**Daphnia magna APZ42_018985 (Endoplasmic reticulum transmembrane protein)**

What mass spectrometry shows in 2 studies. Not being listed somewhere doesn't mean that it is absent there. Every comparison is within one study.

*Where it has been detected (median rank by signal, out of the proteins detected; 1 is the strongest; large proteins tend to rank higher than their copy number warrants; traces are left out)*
  gut [rank 820 of 5000 (1 study)]
  whole body [rank 800 of 4400 (1 study)]
  whole organism [rank 640 of 2300 (1 study)]